# Mrps14 – Small ribosomal subunit protein uS14m in Mus musculus

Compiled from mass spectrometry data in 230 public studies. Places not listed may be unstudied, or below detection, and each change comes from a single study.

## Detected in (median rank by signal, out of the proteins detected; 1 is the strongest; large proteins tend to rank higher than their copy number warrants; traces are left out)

intestinal crypts  #520 of 4100 (1 study)
primary neurons  #1200 of 9200 (1 study)
Hepa 1-6 cells  #1400 of 7800 (1 study)
J774A.1 cells  #1300 of 5900 (1 study)
bone marrow inflammatory monocytes  #1600 of 6700 (1 study)
brown adipose tissue  #1600 of 6000 (5 studies, 1500 to 2300)
intestinal epithelial cells  #1900 of 7300 (1 study)
BMA3.1A7 cells  #1700 of 5500 (1 study)
kidney tubules  #1800 of 6100 (2 studies, 1600 to 2000)
cortical GFP-negative cells  #1300 of 3200 (1 study)
hematopoietic progenitor cells  #2000 of 6600 (1 study)
small intestine epithelium  #1700 of 4900 (1 study)
C2C12 myotubes  #1900 of 5300 (2 studies, 810 to 2900)
immortalized bone marrow-derived macrophages  #1800 of 4900 (2 studies, 1500 to 2100)
small cell lung cancer cells  #2000 of 5700 (1 study)
liver-recruited macrophages  #1800 of 4600 (1 study)
cardiomyocytes  #2200 of 5800 (2 studies, 2000 to 2300)
intestine  #2700 of 8000 (1 study)
RAW264.7 cells  #2300 of 5700 (2 studies, 1500 to 3100)
kidney  #2500 of 6600 (11 studies, middle half 2100 to 3100)
Neuro-2a cells  #2600 of 6900 (3 studies, 2200 to 2700)
spinal cord stem cell cultures  #2700 of 7700 (1 study)
left ventricle  #2200 of 4900 (4 studies, 1600 to 2700)
soleus muscle  #2300 of 4900 (4 studies, 1700 to 3600)
pancreatic cancer cells  #2700 of 7100 (1 study)
heart  #2200 of 4800 (16 studies, middle half 2000 to 2700)
hippocampal neurons  #2900 of 8000 (1 study)
MEF cells  #2400 of 5100 (1 study)
Y1 cells  #1900 of 3400 (1 study)
right ventricle  #2400 of 4900 (3 studies, 2000 to 2800)
splenic red pulp macrophages  #2700 of 6400 (1 study)
hepatocytes  #2500 of 5300 (4 studies, 1200 to 4500)
pluripotent stem cells  #2900 of 7000 (1 study)
adipose tissue  #2800 of 6500 (1 study)
heart infarct border zone  #1900 of 2900 (1 study)
muscle stem cells  #2900 of 6900 (1 study)
muscle-tendon junction  #2100 of 3400 (1 study)
left atrium  #2600 of 5300 (2 studies)
glomerulus  #3100 of 7400 (2 studies, 3000 to 3100)
primary myoblasts  #2600 of 5000 (2 studies, 2400 to 2800)
primary hepatocytes  #2600 of 4900 (2 studies, 2400 to 2700)
tibialis anterior muscle  #2000 of 3000 (1 study)
right atrium  #2700 of 5500 (2 studies, 2600 to 2900)
mIMCD-3 cells  #2600 of 4700 (1 study)
intestinal organoids  #2800 of 5300 (2 studies)
embryonic stem cells  #2900 of 5500 (14 studies, middle half 1800 to 3400)
osteoclasts  #2300 of 3500 (1 study)
skeletal muscle  #2400 of 3700 (3 studies, 2100 to 3000)
heart left ventricle  #2700 of 4600 (2 studies, 2200 to 3200)
liver  #3000 of 5800 (36 studies, middle half 2400 to 3500)
embryonic fibroblasts  #3200 of 6400 (11 studies, middle half 2100 to 3500)
hippocampus  #3400 of 7300 (3 studies, 2700 to 3700)
spermatogonia  #3200 of 5900 (2 studies, 2500 to 3800)
NIH-3T3 cells  #3100 of 5700 (3 studies, 2800 to 3700)
BV-2 cells  #3300 of 6200 (3 studies, 2800 to 4300)
IMG microglial cells  #3700 of 7700 (2 studies, 2600 to 4700)
CD8+ T cells  #3400 of 6700 (9 studies, middle half 2900 to 3600)
Hoxb8 progenitor cells  #2900 of 4800 (1 study)
gonadal white adipocytes  #3800 of 7600 (1 study)
bone marrow-derived macrophages  #3500 of 6300 (3 studies, 2400 to 5100)
kidney medullary cells  #2900 of 4200 (1 study)
diaphragm  #3500 of 6100 (1 study)
small intestine  #3700 of 6900 (1 study)
colon epithelial cells  #3400 of 5800 (2 studies, 2900 to 3900)
CGR8 cells  #3500 of 6000 (1 study)
T cells  #3900 of 7400 (1 study)
CD4+ T cells  #3700 of 6700 (4 studies, 2500 to 4800)
cerebellum  #3800 of 6900 (1 study)
subcutaneous adipose tissue  #4300 of 8700 (1 study)
stomach  #4200 of 8000 (2 studies, 3000 to 5400)
C2C12 cells  #3700 of 6100 (2 studies, 3400 to 4000)
LLC cells  #3500 of 5500 (1 study)
neuroblastoma tumor  #4300 of 8200 (2 studies, 3900 to 4800)
visceral adipose tissue  #4500 of 8700 (1 study)
round spermatids  #4000 of 7000 (1 study)
pancreas  #4100 of 7400 (2 studies, 3800 to 4500)
colon epithelium (Mus musculus with Citrobacter rodentium)  #3800 of 6300 (1 study)
somites  #4200 of 7500 (1 study)
anterior presomitic mesoderm  #4200 of 7500 (1 study)
cortical neurons  #3900 of 6500 (4 studies, 3400 to 4800)
lung  #4200 of 7100 (2 studies, 3500 to 4900)
cytotoxic T cells  #4000 of 6700 (4 studies, 3700 to 4300)
pancreatic islets  #4600 of 8500 (2 studies, 3400 to 5800)
spleen  #4500 of 8200 (4 studies, 3700 to 5500)
ileum  #3900 of 6100 (1 study)
LM3 cells  #3900 of 5800 (1 study)
Ba/F3 cells  #3900 of 5700 (1 study)
spermatocytes  #4300 of 7000 (1 study)
distal colon  #4000 of 6000 (1 study)
fibroblasts  #4600 of 7900 (1 study)
brain  #4600 of 7700 (6 studies, 3100 to 6900)
thymus  #4600 of 7900 (2 studies, 4100 to 5200)
tenocytes  #4200 of 6200 (1 study)
posterior presomitic mesoderm  #4600 of 7400 (1 study)
Th2 cells  #4700 of 7200 (2 studies, 4700 to 4800)
thoracic aorta  #5000 of 7900 (1 study)
colon  #5100 of 8200 (2 studies, 4700 to 5500)
cultured microglia  #4700 of 7000 (1 study)
testis  #5600 of 9500 (2 studies)
MIN6 cells  #5300 of 8300 (1 study)
spinal cord macrophages  #5500 of 8400 (1 study)
blood progenitor cells  #5700 of 8300 (1 study)

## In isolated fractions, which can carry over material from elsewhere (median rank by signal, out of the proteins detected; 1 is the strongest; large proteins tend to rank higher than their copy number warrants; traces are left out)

kidney, nuclear extract  #580 of 7200 (1 study)
brown adipocytes, mitochondria  #610 of 3200 (1 study)
liver, mitochondria  #590 of 2000 (1 study)
liver, nuclear extract  #1100 of 6500 (1 study)

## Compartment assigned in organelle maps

mitochondrion  E14TG2a cells

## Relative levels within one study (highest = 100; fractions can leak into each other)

blastocyst 100, 8-cell embryo 95, morula 61

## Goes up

activated vs naive — primary B cells from mouse lymph nodes — 2.3× (n=3)
anti-CD40 + IL-4 (40 h) vs naive — B cells purified from lymph nodes of adult C57BL/6 mice — 1.8× (n=3)
anti-IgM (40 h) vs naive — B cells purified from lymph nodes of adult C57BL/6 mice — 1.9× (n=3)
anti-IgM + anti-CD40 (40 h) vs naive — B cells purified from lymph nodes of adult C57BL/6 mice — 1.9× (n=3)
anti-IgM + anti-CD40 + IL-4 (40 h) vs naive — B cells purified from lymph nodes of adult C57BL/6 mice — 1.9× (n=3)
anti-IgM + IL-4 (40 h) vs naive — B cells purified from lymph nodes of adult C57BL/6 mice — 1.9× (n=3)
12 weeks high-fat diet vs chow diet, in wild type — brown adipose tissue of mice — 1.5× (n=4)
CD3/CD28 stimulation for 48 h vs not stimulated, Foxk1 knockout — CD8+ T cells from wild-type mice — 2.2× (n=4)
day 3 vs day 0 of reprogramming, wild-type — mouse embryonic fibroblasts and early iPSC colonies during reprogramming with Yamanaka factors — 2.5× (n=3)
day 3 vs day 0 of reprogramming, CYLD-deficient — mouse embryonic fibroblasts and early iPSC colonies during reprogramming with Yamanaka factors — 1.6× (n=3)
Lonp1 siRNA knockdown (48 h) vs non-targeting siRNA — immortalized mouse embryonic fibroblasts — quantified only in LONP1 KD (n=3)
Clpp knockout plus Lonp1 knockdown vs control — immortalized mouse embryonic fibroblasts — quantified only in CLPP KO + LONP1 KD (n=3)
Lonp1 siRNA knockdown vs non-targeting siRNA, both in Clpp knockout cells — immortalized mouse embryonic fibroblasts — quantified only in CLPP KO + LONP1 KD (n=3)
Mterf4 knockout vs control — Percoll-purified mitochondria from hearts of mice — 1.9× (n=4)
Lrpprc knockout vs control — Percoll-purified mitochondria from hearts of mice — 1.8× (n=3)
Lrpprc knockout vs control at 7 weeks of age — Percoll-purified mitochondria from hearts of mice — 1.8× (n=4)
cardiomyocyte Rhot1/2 knockout vs control, at 4 weeks of age — left ventricular heart tissue of mice with cardiomyocyte-selective Rhot1/2 deletion or controls — 1.7× (n=6)
4 weeks vs 1 week of age — kidney of C57BL/6J mice — 1.6× (n=10)
liver-specific Lonp1 knockout vs wild type — liver of mice — 3.4× (n=3)
p62 T352A knock-in vs p62 wild type, both with hepatocyte Atg7 knockout — cytoplasmic fraction of livers from 3-month-old C57BL/6 mice — 1.8×
long-acting glucagon analogue vs vehicle, chow diet — liver of mice — 1.5× (n=4)
zygotene vs leptotene spermatocytes — sorted male germ cells from mouse testis — 1.6× (n=3)
cold (5 °C) vs thermoneutral (30 °C), 3 weeks — subcutaneous white adipose tissue of male C57BL/6J mice — 3.4× (n=5)

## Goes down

methyl beta-cyclodextrin (24 h) vs vehicle — membrane fraction of bone marrow cells from INR leukemic mice cultured ex vivo — 1.7× (n=3)
sorafenib vs DMSO — C2C12 mouse myotubes — 2.6× (n=3)
DSS colitis day 10 vs healthy — decellularized extracellular matrix of colon from mice — 3.7× (n=5)
Usp30 knockout vs wild type, IL-2 maintained — in vitro activated cytotoxic T lymphocytes from mouse, maintained in IL-2 — 1.8× (n=4)
Usp30 knockout vs wild type, both restimulated with anti-CD3 for 4.5 h — in vitro activated cytotoxic T lymphocytes from mouse, maintained in IL-2 — 2× (n=4)
dTAG-V1 (24 h) vs DMSO — ZFP143-FKBP knock-in E14 mouse embryonic stem cells — 2.1× (n=4)
48 h vs 0 h — mouse embryonic stem cell-derived gastruloids — quantified only in 0 h (n=3)
Ssbp1 knockout vs control — ultrapure mitochondria isolated from hearts of 11-week-old mice — 1.7× (n=5)
Ssbp1 knockout vs control — ultrapure mitochondria isolated from hearts of 17-week-old mice — 2.1× (n=5)
heterozygous Chchd10 mutant knock-in vs wild type — heart tissue of mice — 1.7× (n=4)
Polrmt knockout vs control — Percoll-purified mitochondria from hearts of mice — quantified only in Polrmt control (n=9)
LPS (24 h) vs untreated, in wild type cells — immortalized adult-derived mouse microglial (IMG) cells — 1.6× (n=3)
LPS (24 h) vs untreated, in MARCKS knockout cells — immortalized mouse macrophages with CRISPR MARCKS knockout — 3.1× (n=3)
ischemia-reperfusion injury vs sham, both on control diet — kidney of male mice — 1.6× (n=3)
IMT vs vehicle, both on a chow diet — liver tissue of adult male C57BL/6N mice on a chow diet — 5.3× (n=3)
IMT vs vehicle, both on a high-fat diet — liver tissue of adult male C57BL/6N mice on a high-fat diet — 16× (n=3)
IMT vs vehicle, both on a chow diet — ultrapure mitochondria isolated from liver of adult male C57BL/6N mice on a chow diet — 11× (n=3)
IMT vs vehicle, both on a high-fat diet — ultrapure mitochondria isolated from liver of adult male C57BL/6N mice on a high-fat diet — 19× (n=3)
hepatocyte-specific Atg7 knockout vs control — cytoplasmic fraction of livers from 3-month-old C57BL/6 mice — 1.6×
postnatal day 5 vs day 2 — oocytes isolated from mouse ovaries — 1.7× (n=6)
Pkp2 conditional knockout vs control — right ventricle of mice — 1.4× (n=5)

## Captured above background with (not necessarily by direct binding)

FUS pull-down vs control pull-down — affinity pull-downs from cultured mouse cells — 3.3× (n=4)
BIN1 isoform 1-TurboID vs cytosolic TurboID proximity labeling — streptavidin pull-downs of TurboID-biotinylated proteins from hippocampus-cortex of adult C57BL/6J mice expressing TurboID in neurons after 5 days of biotin in drinking water — 3× (n=9)
TRIB3-tGFP pull-down vs tGFP alone — TurboGFP-Trap pull-downs from mouse IBA brown pre-adipocyte cells with doxycycline-inducible tGFP constructs — quantified only in TRIB3-tGFP (n=3)
BIN1 isoform 1-TurboID vs cytosolic TurboID proximity labeling — streptavidin pull-downs of TurboID-biotinylated proteins from mouse N2a neuroblastoma cells stably expressing TurboID, labelled with 50 µM biotin for 30 min — 13× (n=3)

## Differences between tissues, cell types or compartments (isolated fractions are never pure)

distal vs proximal colon epithelium — Mus musculus — quantified only in proximal colon (n=4)
kidney vs brain — Mus musculus — 1.6× higher (n=2)
kidney vs liver, ZT4 — Mus musculus nuclear extract — 2.4× higher (n=3)
kidney vs liver, ZT7 — Mus musculus nuclear extract — 1.7× higher (n=3)
liver vs brain — Mus musculus — 1.6× higher (n=2)
lung vs liver, ZT7 — Mus musculus nuclear extract — 3.8× lower (n=3)
lung vs liver, ZT10 — Mus musculus nuclear extract — 4.9× lower (n=3)
nucleus vs cytosol — mouse neural stem cells — 3× higher (n=4)